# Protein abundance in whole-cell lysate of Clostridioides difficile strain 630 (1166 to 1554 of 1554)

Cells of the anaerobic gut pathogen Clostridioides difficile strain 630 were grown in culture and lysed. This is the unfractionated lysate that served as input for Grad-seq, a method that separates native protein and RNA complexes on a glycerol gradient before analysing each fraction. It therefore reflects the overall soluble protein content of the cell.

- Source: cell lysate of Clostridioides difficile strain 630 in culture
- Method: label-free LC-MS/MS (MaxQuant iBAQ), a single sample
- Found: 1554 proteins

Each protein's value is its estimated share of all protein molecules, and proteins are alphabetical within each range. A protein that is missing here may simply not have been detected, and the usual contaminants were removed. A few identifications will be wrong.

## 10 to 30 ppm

| Gene name | Accession | Protein name |
| --- | --- | --- |
| aroD | Q186A6 | 3-dehydroquinate dehydratase |
| bglA3 | Q184T3 | 6-phospho-beta-glucosidase, bglA3 |
| carA1 | Q181J3 | Carbamoyl-phosphate synthase small chain |
| cbiT | Q180S6 | Cobalt-precorrin-6Y C(15)-methyltransferase |
| CD630_00460 | Q18CC7 | Putative lipoate-protein ligase |
| CD630_01680 | Q18CQ6 | Putative cyclic nucleotide-binding protein |
| CD630_01950 | Q18CT4 | Putative NCAIR-mutase (PurE)-related protein |
| CD630_02080 | Q18CU9 | PTS system, fructose-like IIB component |
| CD630_02100 | Q18CU7 | Putative hydrolase, HAD superfamily, subfamily IA |
| CD630_03220 | Q18D65 | Putative ATPase |
| CD630_04360 | Q188M4 | Putative recombinase Tn1549-like, CTn2-Orf34 |
| CD630_04390 | Q188M8 | DUF4236 domain-containing protein |
| CD630_04730 | Q188R6 | Transcriptional regulator, MarR family |
| CD630_04920 | Q188T4 | PTS system, mannose/fructose/sorbose IIB component |
| CD630_05370 | Q188Y2 | Putative CheY-like chemosensory protein |
| CD630_06830 | Q189M9 | Transcriptional regulator, LacI family |
| CD630_06980 | Q189P1 | Putative tRNA/rRNA methyltransferase, SpoU |
| CD630_07300 | Q189S3 | Putative iron-sulfur protein |
| CD630_07440 | Q189U2 | Putative MotA/TolQ/ExbB proton channel |
| CD630_07890 | Q189Y7 | HEAT repeat domain-containing protein |
| CD630_08130 | Q18A08 | Putative PTS system, IIB component |
| CD630_08680 | Q18A58 | Dna binding domain, excisionase family |
| CD630_09750 | Q183Y0 | Putative phage protein |
| CD630_10740 | Q18AT0 | PTS system, mannose/fructose/sorbose IIA component |
| CD630_10760 | Q18AS8 | PTS system, mannose/fructose/sorbose IIB component |
| CD630_11310 | Q18AZ4 | Putative solute-binding lipoprotein |
| CD630_12220 | Q18B87 | Putative phage integrase site-specific recombinase XerD-like |
| CD630_12490 | Q18BB3 | Putative radical SAM-superfamily protein |
| CD630_12920 | Q18BF3 | DUF2000 domain-containing protein |
| CD630_12990 | Q18BG0 | Transcriptional regulator, MarR family |
| CD630_13420 | Q18BL1 | Putative ribonuclease |
| CD630_13470 | Q18BL4 | DUF4097 domain-containing protein |
| CD630_13860 | Q18BQ8 | Putative allophanate hydrolase subunit 1 |
| CD630_13870 | Q18BQ7 | Putative allophanate hydrolase subunit 2 |
| CD630_14140 | Q18BT3 | Putative oxidoreductase, Fe-S subunit |
| CD630_14320 | Q18BV0 | Putative ribonuclease |
| CD630_14380 | Q18BV6 | Putative TPR repeat-containing protein |
| CD630_14620 | Q18BY0 | Transcriptional regulator, GntR family |
| CD630_14810 | Q18C00 | Putative tryptophan RNA-binding attenuation protein |
| CD630_15570 | Q18C77 | Peptidylprolyl isomerase |
| CD630_16120 | Q186G7 | Putative amidohydrolase |
| CD630_16400 | Q186J7 | ATP/GTP-binding protein |
| CD630_16860 | Q186P3 | Transcriptional regulator, repressor-like |
| CD630_16960 | Q186Q3 | Sodium:alanine symporter |
| CD630_17210 | Q186S8 | DUF1697 domain-containing protein |
| CD630_17360 | Q186U2 | Transcriptional regulator, HTH-type |
| CD630_17720 | Q186Y1 | N-acetyltransferase GCN5 |
| CD630_17810 | Q186Z3 | Putative lipoprotein |
| CD630_18070 | Q187B8 | Putative NADPH-dependent FMN reductase |
| CD630_19300 | Q187P0 | Putative exported protein |
| CD630_19840 | Q187U3 | Putative hydrolase, NUDIX family |
| CD630_20460 | Q188B4 | Uncharacterized protein |
| CD630_20600 | Q188C7 | Putative lipid kinase |
| CD630_20760 | Q188E4 | Chromosome segregation protein |
| CD630_21750 | Q185W4 | ABC-type transport system,cystine/aminoacid-family permease |
| CD630_22030 | Q185Z0 | Transcriptional regulator, TetR family |
| CD630_22040 | Q185Z5 | Putative esterase |
| CD630_22350 | Q185B1 | Transcriptional regulator, RpiR family |
| CD630_22720 | Q185E4 | Tyrosine specific protein phosphatases domain-containing protein |
| CD630_23600 | Q185N3 | Alkylmercury lyase |
| CD630_24490 | Q182D6 | Ribosomal RNA small subunit methyltransferase E |
| CD630_24540 | Q182E0 | Type I-B CRISPR-associated protein Cas8b1/Cst1 |
| CD630_24550 | Q182E2 | Putative CRISPR-associated protein |
| CD630_24830 | Q182H0 | FAD:protein FMN transferase |
| CD630_25080 | Q182J4 | Transcriptional regulator, AraC family |
| CD630_25360 | Q182M4 | Two-component response regulator |
| CD630_25520 | Q182N8 | Putative phosphosugar isomerase |
| CD630_26010 | Q182U2 | Two-component response regulator |
| CD630_26140 | Q182U8 | DegV family protein |
| CD630_26150 | Q182V0 | Transcriptional regulator, TetR family |
| CD630_27360 | Q183H1 | Transcriptional regulator, LysR family |
| CD630_28230 | Q183R2 | Transcriptional regulator |
| CD630_28250 | Q183R0 | Putative flavodoxin |
| CD630_28280 | Q183R4 | Aminotransferase |
| CD630_28480 | Q183T1 | Polymer-forming cytoskeletal |
| CD630_30120 | Q184K1 | Putative alpha-mannosidase |
| CD630_30130 | Q184K3 | PTS system, mannose-specfic IIC component |
| CD630_30390 | Q184M7 | Putative ATPase |
| CD630_31550 | Q184Z4 | Putative Fic/Doc-related protein |
| CD630_32330 | Q17ZX8 | Putative sigma-54 interacting protein |
| CD630_32860 | Q180D0 | Putative sodium:phosphate symporter |
| CD630_34550 | Q180V3 | Putative carboxy-terminal protease |
| CD630_35270 | Q181C6 | ABC-type transport system, iron-family ATP-binding protein |
| CD630_35510 | Q181F1 | Putative arginine decarboxylase |
| CD630_35570 | Q181F9 | Putative peptidase |
| cobD | Q180S9 | Threonine-phosphate decarboxylase (L-threonine-O-3-phosphate decarboxylase), CobD/CbiB family |
| cobQ | Q180T4 | Cobyric acid synthase |
| cooS1 | Q189R4 | Carbon monoxide dehydrogenase |
| cspC1 | Q187U9 | Major cold shock protein CspC |
| cwp13 | Q186V9 | Putative cell wall binding protein cwp13 |
| cwp6 | Q183L9 | Putative N-acetylmuramoyl-L-alanine amidase,autolysin cwp6 |
| cwp66 | Q183M7 | Cell surface protein cwp66 |
| def1 | Q186W3 | Peptide deformylase |
| disA | Q18CB2 | DNA integrity scanning protein DisA |
| dltD | Q183U1 | Putative D-alanine transferase DltD |
| dxs | Q18B68 | 1-deoxy-D-xylulose-5-phosphate synthase |
| eutQ | Q187N7 | Acetate kinase EutQ |
| eutV | Q187M2 | Two-component response regulator, Ethanolamine specific |
| fbp | Q18B55 | Fructose-1,6-bisphosphatase class 3 |
| fdhF | Q180G2 | Formate dehydrogenase-H (Selenocysteine) |
| flhA | Q18CZ8 | Flagellar biosynthesis protein FlhA |
| fliE | Q18CY5 | Flagellar hook-basal body complex protein FliE |
| fliH | Q18CY9 | Flagellar assembly protein FliH |
| ftsK | Q18BI9 | DNA FtsK/SpoIIIE translocase |
| garK | Q184S0 | Glycerate kinase |
| gcvTPA | Q186L1 | Multifunctional fusion protein |
| hemZ | Q183H7 | Coproporphyrinogen III oxidase |
| hisD | Q186D5 | Histidinol dehydrogenase |
| hisG | Q18C67 | ATP phosphoribosyltransferase |
| ldh | Q185V1 | L-lactate dehydrogenase |
| mfd | Q181A0 | Transcription-repair-coupling factor |
| mutL | Q187T7 | DNA mismatch repair protein MutL |
| nagA | Q18AL1 | N-acetylglucosamine-6-phosphate deacetylase |
| opuCC | Q18A95 | ABC-type transport system, glycine betaine/carnitine/choline permease |
| pabC | Q18BW9 | Aminodeoxychorismate lyase (4-amino-4-deoxychorismate lyase) (ADC lyase) (ADCL) |
| prdR | Q17ZY8 | Transcriptional regulator, sigma-54-dependent |
| prfB | Q18CN5 | Peptide chain release factor 2 |
| purF | Q18CV9 | Amidophosphoribosyltransferase |
| radA | Q18CB3 | DNA repair protein RadA |
| rluA | Q188I9 | Pseudouridine synthase |
| rnfE | Q18AZ8 | Electron transport complex subunit E |
| rsmB | Q182R9 | Ribosomal RNA small subunit methyltransferase B (RRNA (Cytosine-C(5)-)-methyltransferase) |
| rsmI | Q181E6 | Ribosomal RNA small subunit methyltransferase I |
| ruvB | Q183N8 | Holliday junction branch migration complex subunit RuvB |
| sbcC | Q18AP3 | Nuclease SbcCD subunit C |
| sbcD | Q18AP4 | Nuclease SbcCD subunit D |
| smc | Q18BB2 | Chromosome partition protein Smc |
| spoVB | Q180Z7 | Stage V sporulation protein B |
| trmD | Q18BC2 | tRNA (guanine-N(1)-)-methyltransferase |
| uvrC | Q180Q8 | UvrABC system protein C |

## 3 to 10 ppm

| Gene name | Protein id | Description |
| --- | --- | --- |
| acd | Q5S4P9 | Acd |
| acoB | Q18CC3 | Acetoin dehydrogenase E1 component (TPP-dependent beta subunit) |
| addA | Q18AN9 | ATP-dependent helicase/nuclease subunit A |
| addB | Q18AP0 | ATP-dependent helicase/deoxyribonuclease subunit B |
| aroF | Q18BX3 | Phospho-2-dehydro-3-deoxyheptonate aldolase |
| atpB | Q184E3 | V-type ATP synthase beta chain |
| bglA5 | Q184W2 | 6-phospho-beta-glucosidase, bglA5 |
| birA | Q181F8 | Bifunctional ligase/repressor BirA |
| blaI | Q188R8 | Transcriptional regulator, Penicillinase repressor |
| cbiE | Q180S5 | Cobalt-precorrin-6Y C(5)-methyltransferase (Cobalt-precorrin-6 methyltransferase) (Cobalt-precorrin-6Y methylase) |
| CD630_01460 | Q18CN9 | Putative hydrolase |
| CD630_01500 | Q18CP2 | Putative peptidase, M22 family |
| CD630_01990 | Q18CT7 | Putative membrane-associated nucleotidase |
| CD630_03090 | Q18D48 | Putative hydrolase, HAD superfamily, subfamily IB |
| CD630_03100 | Q18D55 | Uncharacterized protein |
| CD630_04280 | Q188L4 | Transcriptional regulator, AraC family Tn1549-like, CTn2-Orf23 |
| CD630_04650 | Q188Q7 | Transcriptional regulator, RpiR family |
| CD630_04770 | Q188S1 | Uncharacterized protein |
| CD630_04960 | Q188T8 | Putative conjugative transposon protein DUF961 family Tn5397, CTn3-Orf23 |
| CD630_05210 | Q188W8 | Two-component response regulator |
| CD630_05730 | Q189B6 | Putative membrane protein |
| CD630_06290 | Q189H6 | Transcriptional regulator, Crp family |
| CD630_06680 | Q189L4 | Two-component response regulator |
| CD630_06750 | Q189M1 | Putative acetyltransferase |
| CD630_06970 | Q189P2 | Putative regulator of K+ conductance |
| CD630_07030 | Q189P9 | Putative peptidase, U32 family |
| CD630_07130 | Q189Q5 | Putative radical SAM domain-containing protein |
| CD630_07520 | Q189V0 | ABC-type transport system, aminoacid-family ATP-binding protein |
| CD630_08140 | Q18A07 | Transcriptional regulator, GntR family |
| CD630_08190 | Q18A14 | Transcription antiterminator, PTS operon regulator |
| CD630_08300 | Q18A26 | Putative membrane protein |
| CD630_08310 | Q18A25 | Putative ATP-dependent RNA helicase |
| CD630_08350 | Q18A32 | Transcriptional regulator, MarR family |
| CD630_08430 | Q18A41 | Putative glycosyl transferase, group 1 |
| CD630_08450 | Q18A39 | Putative nuclease |
| CD630_08460 | Q18A47 | CGNR zinc finger domain-containing protein |
| CD630_08860 | Q18A77 | Putative alpha-amylase |
| CD630_09400 | Q18AD5 | Putative phage protein |
| CD630_09990 | Q18AJ9 | ABC-type transport system,nitrate/sulfonate/taurine extracellular solute-binding protein |
| CD630_10390 | Q18AP1 | PD-(D/E)XK endonuclease-like domain-containing protein |
| CD630_10690 | Q18AS0 | Putative histidinol phosphatase/hydrolase, PHP family |
| CD630_10700 | Q18AR9 | Putative aminotransferase |
| CD630_10840 | Q18AT8 | ABC-type transport system, multidrug-family ATP-binding/permease protein |
| CD630_11690 | Q18B28 | Transcriptional regulator, GntR family |
| CD630_12320 | Q18B93 | Putative lipoprotein |
| CD630_12760 | Q18BE0 | Putative replication-associated recombination protein a rara |
| CD630_13370 | Q18BK2 | Transcriptional regulator, RpiR family |
| CD630_13450 | Q18BK8 | Transcriptional regulator, PadR family |
| CD630_13460 | Q18BK7 | DUF1700 domain-containing protein |
| CD630_13600 | Q18BM2 | Transcriptional regulator, Phage-type |
| CD630_13850 | Q18BQ2 | Probable transporter |
| CD630_14030 | Q18BS4 | Putative synthetase |
| CD630_14210 | Q18BU3 | Putative diguanylate kinase signaling protein |
| CD630_14560 | Q18BX6 | Putative SAM-dependent methyltransferase |
| CD630_15270 | Q18C46 | ABC-type transport system, permease |
| CD630_15560 | Q18C76 | Putative polysaccharide deacetylase |
| CD630_15690 | Q186C2 | Transcriptional regulator, MarR family |
| CD630_15760 | Q186D1 | Putative esterase, SGNH hydrolase-type |
| CD630_15840 | Q186E0 | Transcriptional regulator, repressor ROK family |
| CD630_16410 | Q186J6 | TRSP domain C terminus to PRTase_2 |
| CD630_16430 | Q186K0 | Uncharacterized protein |
| CD630_16810 | Q186N7 | Transcriptional regulator, TetR family |
| CD630_16850 | Q186P4 | Putative binding protein |
| CD630_17280 | Q186T6 | Uncharacterized protein |
| CD630_17520 | Q186W0 | Transcriptional regulator, TetR family |
| CD630_17590 | Q186W9 | Methyltransferase domain protein |
| CD630_17650 | Q186X5 | Putative hydrolase, NUDIX family |
| CD630_17680 | Q186X8 | Putative membrane protein |
| CD630_18490 | Q187F7 | Putative conjugative transfer protein Tn1549-like, CTn5-Orf5 |
| CD630_18660 | Q187I0 | DNA helicase |
| CD630_19630 | Q187S5 | Putative methyltransferase |
| CD630_19640 | Q187S4 | Putative transcriptional regulator |
| CD630_20210 | Q187Z1 | Uncharacterized protein |
| CD630_20220 | Q187Z0 | Plasmid replication protein RepL domain-containing protein |
| CD630_20420 | Q188B2 | Transcriptional regulator, TetR family |
| CD630_20520 | Q188C2 | Putative lipoprotein |
| CD630_20650 | Q188D5 | Transcriptional regulator, beta-lactams repressor |
| CD630_21730 | Q185W0 | Putative peptidase, M20D family |
| CD630_21900 | Q185X6 | Cyclomaltodextrinase (Maltogenic alpha-amylase) (Cyclomaltodextrin dextrin-hydrolase (Decyclizing)) |
| CD630_22080 | Q185Z6 | Transcriptional regulator, MarR family |
| CD630_22160 | Q186A7 | Uncharacterized protein |
| CD630_22280 | Q186B9 | Alpha/beta hydrolase fold-5 domain-containing protein |
| CD630_22420 | Q185B8 | Zinc ribbon domain-containing protein |
| CD630_22540 | Q185C8 | Asp/Glu racemase |
| CD630_22640 | Q185D8 | Uncharacterized protein |
| CD630_23440 | Q185L8 | Putative membrane protein |
| CD630_23450 | Q185L9 | Transcriptional regulator, LysR family |
| CD630_23580 | Q185N1 | Oligoendopeptidase-related, clade2, M3B family |
| CD630_23930 | Q181X7 | Putative glycosyl transferase, family 51 |
| CD630_24040 | Q181Z2 | DNA topoisomerase type IA |
| CD630_24360 | Q182C2 | Magnesium transporter MgtE |
| CD630_24510 | Q182D7 | Putative CRISPR-associated ATP-dependent helicase |
| CD630_24520 | Q182D9 | Putative CRISPR-associated protein |
| CD630_24740 | Q182G0 | Putative DNA polymerase III, delta subunit |
| CD630_24880 | Q182H5 | PTS system, fructose-like IIA component |
| CD630_25050 | Q182J2 | Transcriptional regulator, TetR family |
| CD630_25100 | Q182J8 | PTS system, glucose-like IIBC component |
| CD630_25280 | Q182L4 | Uncharacterized protein |
| CD630_25550 | Q182P2 | PTS system, fructose/mannitol-family IIB component |
| CD630_25560 | Q182P4 | PTS system, fructose/mannitol-family IIAB component |
| CD630_25710 | Q182R0 | Two-component response regulator |
| CD630_25830 | Q182S3 | DUF116 domain-containing protein |
| CD630_26840 | Q183B7 | Putative flavodoxin-related protein |
| CD630_26890 | Q183C3 | Putative lipoprotein |
| CD630_27270 | Q183G3 | Putative membrane protein |
| CD630_27510 | Q183I8 | DUF4116 domain-containing protein |
| CD630_27690 | Q183K5 | Putative polysaccharide biosynthesis protein |
| CD630_27970 | Q183N3 | Putative calcium-binding adhesion protein |
| CD630_29300 | Q184B1 | Putative phage anti-repressor protein |
| CD630_29780 | Q184G8 | Putative CRISPR-associated Cas3 family helicase |
| CD630_29810 | Q184H0 | Putative CRISPR-associated protein, CXXC-CXXC |
| CD630_29960 | Q184I8 | Non-specific serine/threonine protein kinase |
| CD630_30090 | Q184K0 | Putative pyridine nucleotide-disulphide oxidoreductase, class I |
| CD630_30260 | Q184L5 | DUF2087 domain-containing protein |
| CD630_30440 | Q184N2 | Transcriptional regulator, RpiR family |
| CD630_31110 | Q184V0 | Transcriptional regulator |
| CD630_31330 | Q184X1 | Transcription antiterminator, PTS operon regulator |
| CD630_31500 | Q184Z0 | MrfA-like Zn-binding domain-containing protein |
| CD630_32080 | Q17ZV2 | Transcriptional regulator, MarR family |
| CD630_32870 | Q180D1 | Putative oxidoreductase, FAD dependent |
| CD630_33310 | Q180H5 | Putative conjugative transposon protein Tn916-like, CTn6-Orf7 |
| CD630_33320 | Q180H8 | Transcriptional regulator, TetR family Tn916-like, CTn6-Orf8 |
| CD630_33480 | Q180J3 | MBL fold metallo-hydrolase |
| CD630_34480 | Q180U5 | Putative ketose-bisphophate aldolase class II putative tagatose-bisphosphate aldolase GatY |
| CD630_34530 | Q180V0 | N-acetylglucosamine-6-phosphate deacetylase |
| CD630_35190 | Q181B9 | Uncharacterized protein |
| CD630_35490 | Q181E8 | DNA polymerase III, delta prime subunit |
| CD630_35830 | Q181I6 | Transcriptional regulator, MerR family |
| CD630_36150 | Q181L5 | Transcriptional regulator, MerR family |
| CD630_36510 | Q181Q3 | Putative metallo-beta-lactamase-like hydrolase |
| CD630_36590 | Q181R1 | Putative signal transduction phosphoesterase |
| cheB | Q188Y9 | Protein-glutamate methylesterase |
| cls1 | Q180Q2 | Cardiolipin synthase |
| ctsR | Q18CA8 | Transcriptional regulator CtsR |
| cwp10 | Q183N2 | Cell surface protein cwp10 |
| cwp21 | Q181V6 | Putative cell surface peptidase, M4 family-cwp20 |
| cwp29 | Q182K4 | Cell surface protein cwp29 |
| dccA | Q18BU4 | Diguanylate kinase signaling protein |
| dnaC | Q181Q8 | Replicative DNA helicase |
| dnaG | Q18BX2 | DNA primase |
| dnaX | Q18C99 | DNA polymerase III subunit gamma/tau |
| eutE | Q187M7 | Ethanolamine acetaldehyde oxydoreductase |
| fapR | Q18B42 | Transcriptional regulator, DeoR family (Fatty acid and phospholipid biosynthesis regulator) |
| fchA | Q189R9 | Methenyltetrahydrofolate cyclohydrolase (5,10-methenyltetrahydrofolate 5-hydrolase) |
| feoB2 | Q180B7 | Ferrous iron transport protein B |
| flhG | Q18D07 | Site-determining protein |
| fliI | Q18CY8 | ATP synthase subunit beta FliI |
| fliP | Q18D01 | Flagellar biosynthetic protein FliP |
| glgD | Q18A80 | Glycogen biosynthesis protein |
| glgP | Q18A78 | Alpha-1,4 glucan phosphorylase |
| glpK2 | Q18BQ0 | Glycerol kinase |
| hemE | Q186U0 | Uroporphyrinogen decarboxylase (URO-D) |
| hemK | Q180Y4 | Release factor glutamine methyltransferase |
| hisF | Q18C74 | Imidazole glycerol phosphate synthase subunit HisF |
| hom1 | Q18B25 | Homoserine dehydrogenase |
| ispD | Q18CD1 | 2-C-methyl-D-erythritol 4-phosphate cytidylyltransferase |
| kdpE | Q187E0 | Two-component response regulator KdpE |
| metA | Q187D6 | Homoserine O-succinyltransferase |
| metN | Q18C09 | Methionine import ATP-binding protein MetN |
| motA | Q18CZ2 | Flagellar motor rotation protein MotA |
| nadB | Q185P0 | L-aspartate oxidase (Quinolinate synthetase B) |
| nanE | Q185B2 | Putative N-acetylmannosamine-6-phosphate 2-epimerase |
| nnrD | Q18A74 | Multifunctional fusion protein |
| nrdE | Q184I5 | Ribonucleoside-diphosphate reductase |
| nrdF | Q184I6 | Ribonucleoside-diphosphate reductase subunit beta |
| ogt2 | Q186Y0 | Methylated-DNA-[protein]-cysteine S-methyltransferase 2 |
| oppD | Q18A52 | ABC-type transport system, ATP-binding component |
| oxaA1 | Q181T0 | Sporulation membrane protein SpoIIIJ |
| pdp | Q18B84 | Pyrimidine-nucleoside phosphorylase |
| pduL | Q187N2 | Phosphate propanoyltransferase |
| potA | Q18AM3 | Spermidine/putrescine import ATP-binding protein PotA |
| potD | Q18AM5 | ABC-type transport system,spermidine/putrescine solute-binding protein |
| purN | Q18CW1 | Phosphoribosylglycinamide formyltransferase |
| recN | Q18B72 | DNA repair protein RecN |
| rimI | Q18CP1 | Putative alanine acetyltransferase, ribosomal family |
| rnz | Q182M7 | Ribonuclease Z |
| rumA | Q180P1 | 23S rRNA (Uracil-5-)-methyltransferase RumA (23S rRNA(M-5-U1939)-methyltransferase) |
| scpA | Q18BF7 | Segregation and condensation protein A |
| scpB | Q18BG3 | Segregation and condensation protein B |
| sigA2 | Q18C16 | RNA polymerase sigma factor |
| sip3 | Q18BJ6 | Signal peptidase I |
| spoIIAA | Q189W5 | Anti-sigma F factor antagonist |
| ssuA2 | Q184I1 | ABC-type transport system, sulfonate-family extracellular solute-binding protein |
| stp | Q182R8 | Putative phosphatase, 2C family |
| vanR | Q186H9 | Two-component response regulator |
| wrbA | Q18BX8 | Putative flavodoxin protein |
| xylR | Q184Q4 | Transcriptional regulator, Xylose repressor |

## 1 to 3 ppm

| Gene | Protein id | Name |
| --- | --- | --- |
| acoC | Q18CC2 | Acetoin dehydrogenase E2 component (Dihydrolipoamide acetyltransferase) |
| acoL | Q18CC1 | Dihydrolipoyl dehydrogenase |
| cbiD | Q180S8 | Cobalt-precorrin-5B C(1)-methyltransferase |
| CD630_03460 | Q18D81 | Putative phosphoesterase |
| CD630_05530 | Q189A0 | Putative RNA methyltransferase |
| CD630_05690 | Q189B5 | Putative lipoprotein |
| CD630_07470 | Q189U5 | Putative lipoprotein |
| CD630_09040 | Q18A96 | Putative phage integrase |
| CD630_09060 | Q18A98 | Putative phage DNA-binding protein |
| CD630_10370 | Q18AN7 | Uncharacterized protein |
| CD630_10600 | Q18AQ9 | Pseudouridine synthase |
| CD630_11230 | Q18AY0 | Putative phosphoesterase |
| CD630_12840 | Q18BE5 | Putative membrane protein |
| CD630_13400 | Q18BK5 | Putative galactose-1-phosphate uridylyltransferase |
| CD630_14430 | Q18BW2 | Putative Ca++-chelating serine protease,SCP-like extracellular domain protein |
| CD630_15680 | Q186C3 | Spermatogenesis-associated protein 20-like TRX domain-containing protein |
| CD630_15790 | Q186D3 | Two-component sensor histidine kinase,sporulation-associated spo0A |
| CD630_16870 | Q186P2 | Putative lipoprotein |
| CD630_17390 | Q186U7 | Two-component response regulator |
| CD630_20860 | Q188F5 | Putative NAD(P)H-dependent FMN reductase |
| CD630_21130 | Q185Q2 | Two-component sensor histidine kinase |
| CD630_21450 | Q185T3 | Endonuclease MutS2 |
| CD630_22100 | Q185Z8 | ABC-type transport system, multidrug-family ATP-binding/permease |
| CD630_27570 | Q183J4 | Putative phospholipase |
| CD630_27650 | Q183K0 | Transcriptional regulator, LytR family |
| CD630_28270 | Q183R5 | Transcriptional regulator, MarR family |
| CD630_29270 | Q184B4 | Transcriptional regulator, Phage-type |
| CD630_29930 | Q184I3 | GyrI-like small molecule binding domain-containing protein |
| CD630_29970 | Q184I7 | ABC-type transport system, iron-family ATP-binding protein |
| CD630_30340 | Q184M1 | Transcriptional regulator, TrmB family |
| CD630_30710 | Q184Q9 | Glycosyl hydrolase |
| CD630_31450 | Q184Y2 | Putative serine-aspartate repeat-containing protein SdrF |
| CD630_31820 | Q181U6 | Putative D-aminoacylase |
| CD630_31860 | Q181V1 | Transcriptional regulator, sigma-54-dependent |
| CD630_33700 | Q180L7 | Putative recombinase Tn916-like, CTn7-Orf1 |
| CD630_35450 | Q181E3 | HD domain-containing protein |
| CD630_35820 | Q181I2 | Putative pseudouridine synthase RsuA-like |
| CD630_36310 | Q181N2 | Transcription antiterminator, PTS operon regulator |
| cprR | Q180G4 | Two-component response regulator |
| cwp11 | Q183N0 | Cell wall binding protein cwp11 |
| cwp18 | Q18AP5 | Putative cell wall-binding protein cwp18 |
| eutG | Q187L6 | Ethanolamine iron-dependent Alcohol dehydrogenase |
| ftsH1 | Q187D7 | ATP-dependent zinc metalloprotease FtsH |
| fumB | Q18AK1 | Fumarate hydratase class I, subunit B |
| hisZ | Q18C68 | ATP phosphoribosyltransferase regulatory subunit |
| hpdB | Q18CP5 | 4-hydroxyphenylacetate decarboxylase glycyl radical subunit |
| hydN2 | Q180F9 | Putative oxidoreductase, Fe-S subunit |
| mdeA | Q181I0 | Methionine gamma-lyase |
| mobA | Q186R9 | Probable molybdenum cofactor guanylyltransferase |
| nadA | Q185P4 | Quinolinate synthase |
| pyrD2 | Q181U4 | Dihydroorotate dehydrogenase, catalytic subunit |
| recQ | Q186Q8 | ATP-dependent DNA helicase |
| scrR | Q187B3 | Transcriptional regulator, LacI family |
| spaR | Q188S4 | Two-component response regulator |
| speB | Q18A84 | Agmatinase (Agmatine ureohydrolase) (AUH) |
| tagABC | Q184R2 | PTS system, tagatose-specific IIABC component |
| treA | Q184S7 | Trehalose-6-phosphate hydrolase |
| xylA | Q184Q2 | Xylose isomerase |

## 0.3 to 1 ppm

| Gene | Accession | Description |
| --- | --- | --- |
| bglA | Q18DC7 | 6-phospho-beta-glucosidase, bglA |
| bglF1 | X1W3M2 | PTS system, beta-glucoside-specific IIABC component, bglF1 |
| cbiG | Q180S4 | Cobalamin biosynthesis protein CbiG |
| CD630_03230 | Q18D64 | Uncharacterized protein |
| CD630_06020 | Q189F0 | Plasmid-related protein |
| CD630_07490 | Q189U3 | DNA helicase |
| CD630_21800 | Q185W7 | Putative DEAD-like helicase |
| CD630_27000 | Q183D3 | Transcriptional regulator, sigma-54 dependent |
| CD630_28620 | Q183V2 | Putative peptidase, M19 family |
| cwp17 | Q18AN8 | Putative N-acetylmuramoyl-L-alanine amidase,autolysin cwp17 |
| cwp8 | Q183N4 | Cell wall binding protein cwp8 |
| mapA | Q185X8 | Maltose phosphorylase/glycosyl hydrolase/vacuolar acid trehalase |
| polC | Q18BG8 | DNA polymerase III PolC-type |

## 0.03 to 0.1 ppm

| Gene | Accession | Name |
| --- | --- | --- |
| lipM | Q189T1 | Octanoyltransferase LipM |